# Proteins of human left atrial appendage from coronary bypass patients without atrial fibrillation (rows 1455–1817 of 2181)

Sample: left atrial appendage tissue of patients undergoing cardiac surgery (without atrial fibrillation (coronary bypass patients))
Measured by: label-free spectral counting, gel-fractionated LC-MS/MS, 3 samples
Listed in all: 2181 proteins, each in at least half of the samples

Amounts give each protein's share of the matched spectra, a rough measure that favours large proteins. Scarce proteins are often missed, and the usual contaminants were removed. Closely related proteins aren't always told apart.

Heat shock 70 kDa protein 12A (HSPA12A) [O43301] — 55 ppm
Immunoglobulin kappa variable 2-40 (IGKV2-40/IGKV2D-40/IGKV2-28/…) [A0A087WW87] — 55 ppm
Serine/threonine-protein phosphatase 2A 56 kDa regulatory subunit delta isoform (PPP2R5D/PPP2R5C) [Q14738] — 55 ppm
Myoferlin (MYOF) [Q9NZM1] — 55 ppm, found in 2 of 3
Mitogen-activated protein kinase 3 (MAPK3) [P27361] — 54 ppm
Glutathione hydrolase 5 proenzyme (GGT5) [P36269] — 54 ppm
Serine/arginine-rich splicing factor 7 (SRSF7) [Q16629] — 54 ppm
Protein disulfide-isomerase A5 (PDIA5) [Q14554] — 54 ppm
Immunoglobulin lambda variable 3-21 (IGLV3-21) [P80748] — 54 ppm
Activator of 90 kDa heat shock protein ATPase homolog 1 (AHSA1) [O95433] — 54 ppm
Serine/threonine-protein phosphatase 2A 56 kDa regulatory subunit epsilon isoform (PPP2R5E) [Q16537] — 54 ppm
S-adenosylhomocysteine hydrolase-like protein 1 (AHCYL1/AHCYL2) [O43865] — 54 ppm
[Pyruvate dehydrogenase (acetyl-transferring)] kinase isozyme 1, mitochondrial (PDK1) [Q15118] — 54 ppm
RNA-binding protein with multiple splicing (RBPMS) [Q93062] — 54 ppm
Probable ATP-dependent RNA helicase DDX5 (DDX5) [P17844] — 54 ppm
V-type proton ATPase subunit H (ATP6V1H) [Q9UI12] — 54 ppm
von Willebrand factor A domain-containing protein 1 (VWA1) [Q6PCB0] — 54 ppm
26S proteasome non-ATPase regulatory subunit 9 (PSMD9) [O00233] — 54 ppm
WD repeat-containing protein 37 (WDR37) [Q9Y2I8] — 54 ppm
Xaa-Pro dipeptidase (PEPD) [P12955] — 54 ppm
Large ribosomal subunit protein uL24 (RPL26/RPL26L1) [P61254] — 54 ppm
Prolyl endopeptidase-like (PREPL) [Q4J6C6] — 54 ppm
Acetyl-coenzyme A synthetase, cytoplasmic (ACSS2) [Q9NR19] — 54 ppm
Chloride channel CLIC-like protein 1 (CLCC1) [Q96S66] — 54 ppm
Tubulin beta-8 chain (TUBB8) [Q3ZCM7] — 54 ppm
Serine/threonine-protein kinase 24 (STK24/STK26/STK25) [Q9Y6E0] — 54 ppm
Methyltransferase-like 26 (METTL26) [Q96S19] — 54 ppm
Sorting nexin-27 (SNX27/CYTIP) [Q96L92] — 54 ppm
Large ribosomal subunit protein uL16 (RPL10/RPL10L) [P27635] — 54 ppm
Transmembrane protein 65 (TMEM65) [Q6PI78] — 54 ppm
Endoplasmic reticulum junction formation protein lunapark (LNPK) [Q9C0E8] — 54 ppm
Secreted frizzled-related protein 1 (SFRP1) [Q8N474] — 54 ppm
Guanine nucleotide-binding protein G(I)/G(S)/G(T) subunit beta-2 (GNB2) [P62879] — 54 ppm
COP9 signalosome complex subunit 5 (COPS5) [Q92905] — 54 ppm
Dipeptidyl peptidase 3 (DPP3) [Q9NY33] — 54 ppm
Eukaryotic translation initiation factor 1A, Y-chromosomal (EIF1AY) [O14602] — 54 ppm
Splicing factor 3A subunit 1 (SF3A1) [Q15459] — 54 ppm
26S proteasome non-ATPase regulatory subunit 7 (PSMD7) [P51665] — 54 ppm
Protein transport protein Sec31A (SEC31A) [O94979] — 54 ppm
Protein MIX23 (MIX23) [Q4VC31] — 54 ppm
Heterogeneous nuclear ribonucleoprotein A/B (HNRNPAB) [Q99729] — 54 ppm
Cold-inducible RNA-binding protein (CIRBP) [Q14011] — 54 ppm
Malignant T-cell-amplified sequence 1 (MCTS1) [Q9ULC4] — 54 ppm
Small ribosomal subunit protein eS17 (RPS17) [P08708] — 54 ppm
RNA transcription, translation and transport factor protein (RTRAF) [Q9Y224] — 54 ppm
Thyroid receptor-interacting protein 6 (TRIP6) [Q15654] — 54 ppm
Polypyrimidine tract-binding protein 1 (PTBP1/PTBP3) [P26599] — 54 ppm
Heme oxygenase 2 (HMOX2) [P30519] — 54 ppm
NAD-dependent protein deacetylase sirtuin-3, mitochondrial (SIRT3) [Q9NTG7] — 54 ppm
Probable D-lactate dehydrogenase, mitochondrial (LDHD) [Q86WU2] — 54 ppm
Poliovirus receptor (PVR) [P15151] — 54 ppm
Ras GTPase-activating protein-binding protein 1 (G3BP1) [Q13283] — 54 ppm
Protein SET (SET/SETSIP) [Q01105] — 54 ppm
Iron-sulfur cluster assembly enzyme ISCU (ISCU) [Q9H1K1] — 54 ppm
FAST kinase domain-containing protein 4 (TBRG4) [Q969Z0] — 54 ppm
Popeye domain-containing protein 1 (POPDC1) [Q8NE79] — 54 ppm
Dolichyl-diphosphooligosaccharide--protein glycosyltransferase subunit STT3A (STT3A) [P46977] — 54 ppm
Peroxiredoxin-like 2A (PRXL2A) [Q9BRX8] — 54 ppm
Protein phosphatase inhibitor 2 family member B (PPP1R2B/PPP1R2) [Q6NXS1] — 54 ppm
Ras-related protein Rab-4A (RAB4A) [P20338] — 54 ppm
Small ribosomal subunit protein mS23 (MRPS23) [Q9Y3D9] — 54 ppm
Tyrosine-protein kinase CSK (CSK/MATK) [P41240] — 54 ppm
Signal recognition particle receptor subunit alpha (SRPRA) [P08240] — 54 ppm
Ras-related protein Rab-5B (RAB5B) [P61020] — 54 ppm
Mitochondrial pyruvate carrier 2 (MPC2) [O95563] — 54 ppm, found in 2 of 3
N-acetyltaurine hydrolase (PTER) [Q96BW5] — 54 ppm, found in 2 of 3
Inter-alpha-trypsin inhibitor heavy chain H3 (ITIH3) [Q06033] — 54 ppm, found in 2 of 3
Protein LYRIC (MTDH) [Q86UE4] — 54 ppm
ATP-dependent DNA helicase Q1 (RECQL) [P46063] — 54 ppm
E3 ubiquitin-protein ligase RBX1 (RBX1) [P62877] — 54 ppm
Vacuolar protein sorting-associated protein 33A (VPS33A) [Q96AX1] — 54 ppm
SUN domain-containing protein 2 (SUN2) [Q9UH99] — 53 ppm
Small ubiquitin-related modifier 2 (SUMO2) [P61956] — 49 ppm
Olfactomedin-like protein 1 (OLFML1) [Q6UWY5] — 49 ppm
Exportin-1 (XPO1) [O14980] — 49 ppm
StAR-related lipid transfer protein 9 (STARD9) [Q9P2P6] — 49 ppm
Signal transducer and activator of transcription 1-alpha/beta (STAT1) [P42224] — 48 ppm
Plexin domain-containing protein 2 (PLXDC2) [Q6UX71] — 48 ppm
Flotillin-1 (FLOT1) [O75955] — 48 ppm
SH3 domain-binding glutamic acid-rich-like protein 3 (SH3BGRL3) [Q9H299] — 48 ppm
Acyl-protein thioesterase 1 (LYPLA1) [O75608] — 48 ppm
E3 ubiquitin-protein ligase HECTD3 (HECTD3) [Q5T447] — 48 ppm
Gamma-glutamylcyclotransferase (GGCT) [O75223] — 48 ppm
Small ribosomal subunit protein eS1 (RPS3A) [P61247] — 48 ppm
Clathrin interactor 1 (CLINT1) [Q14677] — 48 ppm
Heterogeneous nuclear ribonucleoprotein A0 (HNRNPA0) [Q13151] — 48 ppm
DnaJ homolog subfamily C member 7 (DNAJC7) [Q99615] — 48 ppm
Serine/arginine-rich splicing factor 3 (SRSF3) [P84103] — 48 ppm
Lupus La protein (SSB) [P05455] — 48 ppm
PAT complex subunit CCDC47 (CCDC47) [Q96A33] — 48 ppm
Podocalyxin (PODXL) [O00592] — 48 ppm
26S proteasome non-ATPase regulatory subunit 10 (PSMD10) [O75832] — 48 ppm
Mitochondrial carnitine/acylcarnitine carrier protein (SLC25A20) [O43772] — 48 ppm
Hepatoma-derived growth factor (HDGF) [P51858] — 48 ppm
GDH/6PGL endoplasmic bifunctional protein (H6PD) [O95479] — 48 ppm
Histone H1.0 (H1-0) [P07305] — 48 ppm
Calcium/calmodulin-dependent protein kinase type II subunit alpha (CAMK2A) [Q9UQM7] — 48 ppm
Pre-mRNA-processing factor 19 (PRPF19) [Q9UMS4] — 48 ppm
Eukaryotic translation initiation factor 1 (EIF1/EIF1B) [P41567] — 48 ppm
Apoptosis regulator BAX (BAX) [Q07812] — 48 ppm
26S proteasome regulatory subunit 8 (PSMC5/AFG2A) [P62195] — 48 ppm
Tumor protein D52 (TPD52) [P55327] — 48 ppm
SUN domain-containing protein 1 (SUN1) [O94901] — 48 ppm
Protein disulfide isomerase CRELD1 (CRELD1) [Q96HD1] — 48 ppm
Acyl-coenzyme A thioesterase 11 (ACOT11) [Q8WXI4] — 48 ppm
Serine hydroxymethyltransferase, mitochondrial (SHMT2) [P34897] — 48 ppm
GTP-binding protein Rheb (RHEB) [Q15382] — 48 ppm
Cysteine-rich protein 1 (CRIP1) [P50238] — 48 ppm
Mitochondrial import receptor subunit TOM20 homolog (TOMM20) [Q15388] — 48 ppm
Leucyl-cystinyl aminopeptidase (LNPEP) [Q9UIQ6] — 48 ppm
Protein FMC1 homolog (FMC1/LUC7L2) [Q96HJ9] — 48 ppm
Mitogen-activated protein kinase 1 (MAPK1) [P28482] — 48 ppm
Small ribosomal subunit protein eS10 (RPS10/RPS10P5) [P46783] — 48 ppm
Integrin alpha-V (ITGAV) [P06756] — 48 ppm
RAC-alpha serine/threonine-protein kinase (AKT1) [P31749] — 48 ppm
Histone-binding protein RBBP4 (RBBP4) [Q09028] — 48 ppm
Microtubule-associated protein RP/EB family member 2 (MAPRE2) [Q15555] — 48 ppm
Geranylgeranyl transferase type-2 subunit alpha (RABGGTA) [Q92696] — 48 ppm
Neuroplastin (NPTN) [Q9Y639] — 48 ppm
6-phosphogluconolactonase (PGLS) [O95336] — 48 ppm
Carboxypeptidase B2 (CPB2) [Q96IY4] — 48 ppm
Ras-related protein Ral-B (RALB) [P11234] — 48 ppm
Large ribosomal subunit protein eL22 (RPL22/RPL22L1) [P35268] — 48 ppm
CAP-Gly domain-containing linker protein 1 (CLIP1) [P30622] — 48 ppm
Plasmalemma vesicle-associated protein (PLVAP) [Q9BX97] — 48 ppm
Prefoldin subunit 4 (PFDN4) [Q9NQP4] — 48 ppm
Hematopoietic progenitor cell antigen CD34 (CD34) [P28906] — 48 ppm
Vacuolar protein sorting-associated protein 45 (VPS45) [Q9NRW7] — 48 ppm
Tubulin beta-4A chain (TUBB4A) [P04350] — 48 ppm
N(G),N(G)-dimethylarginine dimethylaminohydrolase 1 (DDAH1) [O94760] — 48 ppm
Probable cysteine--tRNA ligase, mitochondrial (CARS2) [Q9HA77] — 48 ppm
Dual specificity mitogen-activated protein kinase kinase 2 (MAP2K2) [P36507] — 48 ppm
Immunoglobulin heavy variable 3-72 (IGHV3-72) [A0A0B4J1Y9] — 48 ppm
Large ribosomal subunit protein uL14 (RPL23) [P62829] — 48 ppm
Target of Myb1 membrane trafficking protein (TOM1) [O60784] — 48 ppm
Protein C10 (C12orf57) [Q99622] — 48 ppm
Mitochondrial import inner membrane translocase subunit Tim23 (TIMM23/TIMM23B) [O14925] — 48 ppm
Cytoplasmic dynein 1 intermediate chain 1 (DYNC1I1) [O14576] — 48 ppm
AP-1 complex subunit gamma-1 (AP1G1) [O43747] — 48 ppm
Tripeptidyl-peptidase 1 (TPP1) [O14773] — 48 ppm
Large ribosomal subunit protein mL48 (MRPL48) [Q96GC5] — 48 ppm
Prostaglandin reductase 2 (PTGR2) [Q8N8N7] — 48 ppm
Protein phosphatase 1 regulatory subunit 14B (PPP1R14B) [Q96C90] — 48 ppm
MAP kinase-activated protein kinase 3 (MAPKAPK3) [Q16644] — 48 ppm
BAG family molecular chaperone regulator 2 (BAG2) [O95816] — 48 ppm
Gamma-soluble NSF attachment protein (NAPG) [Q99747] — 48 ppm
Catechol O-methyltransferase (COMT) [P21964] — 48 ppm
Large ribosomal subunit protein uL23 (RPL23A) [P62750] — 48 ppm
Heterogeneous nuclear ribonucleoprotein U-like protein 1 (HNRNPUL1) [Q9BUJ2] — 48 ppm
Eukaryotic translation initiation factor 6 (EIF6) [P56537] — 48 ppm
E3 ubiquitin-protein ligase ARIH2 (ARIH2) [O95376] — 48 ppm
3-oxoacyl-[acyl-carrier-protein] synthase, mitochondrial (OXSM) [Q9NWU1] — 48 ppm
ADP-ribosylation factor-like protein 8B (ARL8B) [Q9NVJ2] — 48 ppm
Cancer-related nucleoside-triphosphatase (NTPCR) [Q9BSD7] — 48 ppm
Cytochrome c oxidase assembly factor 6 homolog (COA6) [Q5JTJ3] — 48 ppm
Haloacid dehalogenase-like hydrolase domain-containing protein 2 (HDHD2) [Q9H0R4] — 48 ppm
Tumor susceptibility gene 101 protein (TSG101) [Q99816] — 48 ppm
Dynactin subunit 3 (DCTN3) [O75935] — 48 ppm
Cold shock domain-containing protein C2 (CSDC2) [Q9Y534] — 48 ppm
Omega-amidase NIT2 (NIT2) [Q9NQR4] — 48 ppm
Sulfotransferase 1A1 (SULT1A1/SULT1A2) [P50225] — 48 ppm
Popeye domain-containing protein 2 (POPDC2) [Q9HBU9] — 48 ppm
ATP-dependent Clp protease proteolytic subunit, mitochondrial (CLPP) [Q16740] — 48 ppm, found in 2 of 3
Carnitine O-palmitoyltransferase 1, liver isoform (CPT1A) [P50416] — 48 ppm
Splicing factor 3A subunit 3 (SF3A3) [Q12874] — 48 ppm
Desmocollin-2 (DSC2) [Q02487] — 48 ppm
Latent-transforming growth factor beta-binding protein 4 (LTBP4) [Q8N2S1] — 48 ppm
L-2-hydroxyglutarate dehydrogenase, mitochondrial (L2HGDH) [Q9H9P8] — 48 ppm
Cullin-4A (CUL4A) [Q13619] — 48 ppm
Inositol-3-phosphate synthase 1 (ISYNA1) [Q9NPH2] — 48 ppm
Proliferation-associated protein 2G4 (PA2G4) [Q9UQ80] — 48 ppm
Coatomer subunit zeta-1 (COPZ1) [P61923] — 48 ppm
Ubiquinol-cytochrome c reductase complex assembly factor 4 (UQCC4) [Q4G0I0] — 48 ppm
Spliceosome associated factor 3, U4/U6 recycling protein (SART3) [Q15020] — 48 ppm
RNA-binding protein FXR2 (FXR2) [P51116] — 48 ppm
Adenylosuccinate synthetase isozyme 1 (ADSS1) [Q8N142] — 48 ppm
MOB kinase activator 1A (MOB1A/MOB1B) [Q9H8S9] — 48 ppm
FAS-associated factor 2 (FAF2) [Q96CS3] — 48 ppm
Mitochondrial potassium channel ATP-binding subunit (ABCB8) [Q9NUT2] — 48 ppm
NADPH:adrenodoxin oxidoreductase, mitochondrial (FDXR) [P22570] — 48 ppm, found in 2 of 3
Glycine amidinotransferase, mitochondrial (GATM) [P50440] — 48 ppm, found in 2 of 3
Stimulator of interferon genes protein (STING1) [Q86WV6] — 47 ppm
Large ribosomal subunit protein uL24m (MRPL24) [Q96A35] — 47 ppm
CDGSH iron-sulfur domain-containing protein 2 (CISD2) [Q8N5K1] — 47 ppm
Small ribosomal subunit protein mS22 (MRPS22) [P82650] — 47 ppm, found in 2 of 3
Large ribosomal subunit protein uL13m (MRPL13) [Q9BYD1] — 47 ppm, found in 2 of 3
Proteasome subunit beta type-7 (PSMB7) [Q99436] — 47 ppm
Methionine--tRNA ligase, cytoplasmic (MARS1) [P56192] — 47 ppm, found in 2 of 3
Tenascin (TNC) [P24821] — 43 ppm, found in 2 of 3
Vitamin K-dependent protein S (PROS1) [P07225] — 43 ppm, found in 2 of 3
Thymidine phosphorylase (TYMP) [P19971] — 43 ppm, found in 2 of 3
Procollagen C-endopeptidase enhancer 1 (PCOLCE) [Q15113] — 43 ppm, found in 2 of 3
Immunoglobulin heavy variable 6-1 (IGHV6-1) [A0A0B4J1U7] — 43 ppm, found in 2 of 3
Pyridoxal phosphate homeostasis protein (PLPBP) [O94903] — 43 ppm, found in 2 of 3
Ras-related protein Rap-1A (RAP1A) [P62834] — 43 ppm
Apolipoprotein L1 (APOL1) [O14791] — 43 ppm
CDK5 regulatory subunit-associated protein 2 (CDK5RAP2/PDE4DIP) [Q96SN8] — 43 ppm
Fructosamine-3-kinase (FN3K) [Q9H479] — 43 ppm
Arginase-1 (ARG1) [P05089] — 43 ppm
Signal transducing adapter molecule 1 (STAM) [Q92783] — 43 ppm
Protein phosphatase 1B (PPM1B) [O75688] — 43 ppm
Syntaxin-binding protein 1 (STXBP1) [P61764] — 43 ppm
Syntaxin-4 (STX4) [Q12846] — 43 ppm
CapZ-interacting protein (RCSD1) [Q6JBY9] — 42 ppm
Neutral cholesterol ester hydrolase 1 (NCEH1) [Q6PIU2] — 42 ppm
Ubiquitin-fold modifier-conjugating enzyme 1 (UFC1) [Q9Y3C8] — 42 ppm
Very-long-chain 3-oxoacyl-CoA reductase (HSD17B12) [Q53GQ0] — 42 ppm
Peptidyl-prolyl cis-trans isomerase-like 3 (PPIL3) [Q9H2H8] — 42 ppm
Sulfide:quinone oxidoreductase, mitochondrial (SQOR) [Q9Y6N5] — 42 ppm
Programmed cell death protein 10 (PDCD10) [Q9BUL8] — 42 ppm
ADP-ribosylation factor 4 (ARF4) [P18085] — 42 ppm
Large ribosomal subunit protein uL15 (RPL27A) [P46776] — 42 ppm
Prostaglandin E synthase 3 (PTGES3) [Q15185] — 42 ppm
Mitochondrial amidoxime reducing component 2 (MTARC2) [Q969Z3] — 42 ppm
Biliverdin reductase A (BLVRA) [P53004] — 42 ppm
Prefoldin subunit 1 (PFDN1) [O60925] — 42 ppm
Poly [ADP-ribose] polymerase 1 (PARP1) [P09874] — 42 ppm
Large ribosomal subunit protein uL5 (RPL11) [P62913] — 42 ppm
Tensin-3 (TNS3) [Q68CZ2] — 42 ppm
Signal recognition particle receptor subunit beta (SRPRB) [Q9Y5M8] — 42 ppm
Ubiquitin-conjugating enzyme E2 K (UBE2K) [P61086] — 42 ppm
Casein kinase II subunit alpha 3 (CSNK2A3/CSNK2A1) [Q8NEV1] — 42 ppm
Vacuolar protein sorting-associated protein 26A (VPS26A) [O75436] — 42 ppm
Signal transducer and activator of transcription 3 (STAT3) [P40763] — 42 ppm
TSC22 domain family protein 1 (TSC22D1) [Q15714] — 42 ppm
Lysosome membrane protein 2 (SCARB2) [Q14108] — 42 ppm
Ras-related protein Rab-1A (RAB1A) [P62820] — 42 ppm
Large ribosomal subunit protein eL20 (RPL18A) [Q02543] — 42 ppm
Transmembrane protein 256 (TMEM256) [Q8N2U0] — 42 ppm
Signal peptidase complex subunit 2 (SPCS2) [Q15005] — 42 ppm
Protein FAM136A (FAM136A) [Q96C01] — 42 ppm
Small integral membrane protein 1 (SMIM1) [B2RUZ4] — 42 ppm
Carboxypeptidase Q (CPQ) [Q9Y646] — 42 ppm
Cytochrome b5 type B (CYB5B) [O43169] — 42 ppm
MAP7 domain-containing protein 1 (MAP7D1) [Q3KQU3] — 42 ppm
Proteasome inhibitor PI31 subunit (PSMF1) [Q92530] — 42 ppm
Neurofilament light polypeptide (NEFL) [P07196] — 42 ppm
Cullin-5 (CUL5) [Q93034] — 42 ppm
Eukaryotic initiation factor 4A-II (EIF4A2) [Q14240] — 42 ppm
Dual specificity mitogen-activated protein kinase kinase 1 (MAP2K1) [Q02750] — 42 ppm, found in 2 of 3
Small muscular protein (SMPX) [Q9UHP9] — 42 ppm
Protein FAM114A2 (FAM114A2) [Q9NRY5] — 42 ppm
Small nuclear ribonucleoprotein Sm D3 (SNRPD3) [P62318] — 42 ppm
SAP domain-containing ribonucleoprotein (SARNP) [P82979] — 42 ppm
Large ribosomal subunit protein eL30 (RPL30) [P62888] — 42 ppm
Partner of Y14 and mago (PYM1) [Q9BRP8] — 42 ppm
5'-AMP-activated protein kinase subunit beta-2 (PRKAB2/PRKAB1) [O43741] — 42 ppm
Large ribosomal subunit protein eL36 (RPL36) [Q9Y3U8] — 42 ppm
RNA-binding protein EWS (EWSR1) [Q01844] — 42 ppm
Acylglycerol kinase, mitochondrial (AGK) [Q53H12] — 42 ppm
CXXC motif containing zinc binding protein (CZIB) [Q9NWV4] — 42 ppm
Complex I assembly factor TMEM126B, mitochondrial (TMEM126B) [Q8IUX1] — 42 ppm
GTP-binding protein RAD (RRAD) [P55042] — 42 ppm
Transmembrane protein 126A (TMEM126A) [Q9H061] — 42 ppm
Cysteine desulfurase (NFS1) [Q9Y697] — 42 ppm
Microtubule-associated protein 1S (MAP1S) [Q66K74] — 42 ppm
Frataxin, mitochondrial (FXN) [Q16595] — 42 ppm
NHP2-like protein 1 (SNU13) [P55769] — 42 ppm
Arginyl-tRNA--protein transferase 1 (ATE1) [O95260] — 42 ppm
Histone deacetylase 2 (HDAC2) [Q92769] — 42 ppm
Protein O-glucosyltransferase 3 (POGLUT3) [Q7Z4H8] — 42 ppm
EPM2A-interacting protein 1 (EPM2AIP1) [Q7L775] — 42 ppm
Small ribosomal subunit protein uS17m (MRPS17) [Q9Y2R5] — 42 ppm
Neudesin (NENF) [Q9UMX5] — 42 ppm
Pro-cathepsin H (CTSH) [P09668] — 42 ppm
Ubiquitin-associated protein 2-like (UBAP2L) [Q14157] — 42 ppm
Vacuolar protein sorting-associated protein 28 homolog (VPS28) [Q9UK41] — 42 ppm
Integrin alpha-1 (ITGA1) [P56199] — 42 ppm
AP-2 complex subunit mu (AP2M1) [Q96CW1] — 42 ppm
Ubiquitin-conjugating enzyme E2 variant 2 (UBE2V2) [Q15819] — 42 ppm
Cytochrome c oxidase assembly factor 4 homolog, mitochondrial (COA4) [Q9NYJ1] — 42 ppm
Mitochondrial transcription rescue factor 1 (MTRES1) [Q9P0P8] — 42 ppm
Mitochondrial calcium uniporter regulator 1 (MCUR1) [Q96AQ8] — 42 ppm
TAR DNA-binding protein 43 (TARDBP) [Q13148] — 42 ppm
Microtubule-associated protein RP/EB family member 3 (MAPRE3) [Q9UPY8] — 42 ppm
ATP-dependent RNA helicase DDX3Y (DDX3Y) [O15523] — 42 ppm
FAD-linked sulfhydryl oxidase ALR (GFER) [P55789] — 42 ppm
Glycine cleavage system H protein, mitochondrial (GCSH) [P23434] — 42 ppm
Small ribosomal subunit protein uS11m (MRPS11) [P82912] — 42 ppm
Laminin subunit alpha-1 (LAMA1) [P25391] — 42 ppm, found in 2 of 3
Fibrillin-2 (FBN2) [P35556] — 42 ppm, found in 2 of 3
Nucleoside diphosphate kinase 3 (NME3) [Q13232] — 42 ppm, found in 2 of 3
5'-AMP-activated protein kinase subunit gamma-2 (PRKAG2/PRKAG3) [Q9UGJ0] — 41 ppm
Phospholipase A-2-activating protein (PLAA) [Q9Y263] — 41 ppm
Branched-chain-amino-acid aminotransferase, mitochondrial (BCAT2) [O15382] — 41 ppm, found in 2 of 3
C-Jun-amino-terminal kinase-interacting protein 4 (SPAG9) [O60271] — 37 ppm, found in 2 of 3
DNA-dependent protein kinase catalytic subunit (PRKDC) [P78527] — 37 ppm, found in 2 of 3
Immunoglobulin J chain (JCHAIN) [P01591] — 36 ppm, found in 2 of 3
L-aminoadipate-semialdehyde dehydrogenase-phosphopantetheinyl transferase (AASDHPPT) [Q9NRN7] — 36 ppm
Transmembrane and ubiquitin-like domain-containing protein 1 (TMUB1) [Q9BVT8] — 36 ppm
Large ribosomal subunit protein uL2 (RPL8) [P62917] — 36 ppm
ATP-citrate synthase (ACLY) [P53396] — 36 ppm
Immunoglobulin heavy variable 3-33 (IGHV3-33/IGHV3-66/IGHV3-53) [P01772] — 36 ppm
Mitochondrial import inner membrane translocase subunit TIM44 (TIMM44) [O43615] — 36 ppm
Sushi domain-containing protein 2 (SUSD2) [Q9UGT4] — 36 ppm
Dynactin subunit 4 (DCTN4) [Q9UJW0] — 36 ppm
Transmembrane emp24 domain-containing protein 4 (TMED4) [Q7Z7H5] — 36 ppm
Mitochondrial import inner membrane translocase subunit Tim8 A (TIMM8A) [O60220] — 36 ppm
Vasodilator-stimulated phosphoprotein (VASP) [P50552] — 36 ppm
Serine/threonine-protein kinase OSR1 (OXSR1/STK39) [O95747] — 36 ppm
Glutamate--cysteine ligase catalytic subunit (GCLC) [P48506] — 36 ppm
ADP/ATP translocase 3 (SLC25A6) [P12236] — 36 ppm
SUMO-conjugating enzyme UBC9 (UBE2I) [P63279] — 36 ppm
Beta-arrestin-1 (ARRB1) [P49407] — 36 ppm
Dehydrogenase/reductase SDR family member 4 (DHRS4/DHRS4L1) [Q9BTZ2] — 36 ppm
Scaffold attachment factor B1 (SAFB) [Q15424] — 36 ppm
Xin actin-binding repeat-containing protein 2 (XIRP2) [A4UGR9] — 36 ppm
Transferrin receptor protein 1 (TFRC) [P02786] — 36 ppm
E3 ubiquitin-protein ligase ARIH1 (ARIH1) [Q9Y4X5] — 36 ppm
Translation initiation factor IF-2, mitochondrial (MTIF2) [P46199] — 36 ppm
Adapter molecule crk (CRK) [P46108] — 36 ppm
Protein PRRC2C (PRRC2C) [Q9Y520] — 36 ppm
Eukaryotic peptide chain release factor subunit 1 (ETF1) [P62495] — 36 ppm, found in 2 of 3
Latent-transforming growth factor beta-binding protein 1 (LTBP1) [Q14766] — 36 ppm, found in 2 of 3
Profilin-2 (PFN2) [P35080] — 36 ppm
Septin-6 (SEPTIN6) [Q14141] — 36 ppm
Nucleophosmin (NPM1) [P06748] — 36 ppm
Thimet oligopeptidase (THOP1) [P52888] — 36 ppm
NADH dehydrogenase [ubiquinone] 1 alpha subcomplex assembly factor 4 (NDUFAF4) [Q9P032] — 36 ppm
Nuclear migration protein nudC (NUDC) [Q9Y266] — 36 ppm
Sequestosome-1 (SQSTM1) [Q13501] — 36 ppm
Inosine triphosphate pyrophosphatase (ITPA) [Q9BY32] — 36 ppm
Immunoglobulin lambda variable 1-51 (IGLV1-51) [P01701] — 36 ppm
Thyroxine-binding globulin (SERPINA7) [P05543] — 36 ppm
Uveal autoantigen with coiled-coil domains and ankyrin repeats (UACA) [Q9BZF9] — 36 ppm
Guanylate kinase (GUK1) [Q16774] — 36 ppm
Eukaryotic peptide chain release factor GTP-binding subunit ERF3A (GSPT1/GSPT2) [P15170] — 36 ppm
Calcium-regulated heat-stable protein 1 (CARHSP1) [Q9Y2V2] — 36 ppm
Succinate dehydrogenase [ubiquinone] cytochrome b small subunit, mitochondrial (SDHD) [O14521] — 36 ppm
Stromal cell-derived factor 2 (SDF2) [Q99470] — 36 ppm
Isoleucine--tRNA ligase, cytoplasmic (IARS1) [P41252] — 36 ppm
Small nuclear ribonucleoprotein-associated protein N (SNRPN/SNRPB) [P63162] — 36 ppm
60 kDa lysophospholipase (ASPG) [Q86U10] — 36 ppm
Small glutamine-rich tetratricopeptide repeat-containing protein alpha (SGTA) [O43765] — 36 ppm
Adenosine 5'-monophosphoramidase HINT3 (HINT3) [Q9NQE9] — 36 ppm
TBC1 domain family member 24 (TBC1D24) [Q9ULP9] — 36 ppm
AP-3 complex subunit sigma-1 (AP3S1) [Q92572] — 36 ppm
Dolichyl-diphosphooligosaccharide--protein glycosyltransferase subunit MAGT1 (MAGT1) [Q9H0U3] — 36 ppm
Protein SCO2 homolog, mitochondrial (SCO2) [O43819] — 36 ppm
Ciliary neurotrophic factor receptor subunit alpha (CNTFR) [P26992] — 36 ppm
Exocyst complex component 4 (EXOC4) [Q96A65] — 36 ppm
Phosphatidylinositol transfer protein beta isoform (PITPNB) [P48739] — 36 ppm
Diphosphoinositol polyphosphate phosphohydrolase 1 (NUDT3) [O95989] — 36 ppm
COP9 signalosome complex subunit 4 (COPS4) [Q9BT78] — 36 ppm
TIR domain-containing adapter molecule 2 (TICAM2/TMED7) [Q86XR7] — 36 ppm
Ubiquitin-conjugating enzyme E2 D3 (UBE2D3/UBE2D2/UBE2D4) [P61077] — 36 ppm
Clathrin light chain B (CLTB) [P09497] — 36 ppm
E3 ubiquitin-protein ligase RNF170 (RNF170) [Q96K19] — 36 ppm
RNA-binding protein 3 (RBM3) [P98179] — 36 ppm
Transcription elongation factor A protein-like 3 (TCEAL3/TCEAL5/TCEAL6) [Q969E4] — 36 ppm
Pterin-4-alpha-carbinolamine dehydratase 2 (PCBD2) [Q9H0N5] — 36 ppm
Bcl-2-like protein 13 (BCL2L13) [Q9BXK5] — 36 ppm
Immunoglobulin kappa variable 1-17 (IGKV1-17) [P01599] — 36 ppm
Epsin-1 (EPN1/EPN3) [Q9Y6I3] — 36 ppm
PEST proteolytic signal-containing nuclear protein (PCNP) [Q8WW12] — 36 ppm
Mannosyl-oligosaccharide glucosidase (MOGS) [Q13724] — 36 ppm
Thioredoxin domain-containing protein 12 (TXNDC12) [O95881] — 36 ppm
Choline dehydrogenase, mitochondrial (CHDH) [Q8NE62] — 36 ppm
Aldo-keto reductase family 1 member C2 (AKR1C2) [P52895] — 36 ppm
Serine/threonine-protein kinase Nek9 (NEK9/MACROH2A2) [Q8TD19] — 36 ppm
Large proline-rich protein BAG6 (BAG6) [P46379] — 36 ppm
Small ribosomal subunit protein uS5 (RPS2) [P15880] — 36 ppm
COP9 signalosome complex subunit 7a (COPS7A) [Q9UBW8] — 36 ppm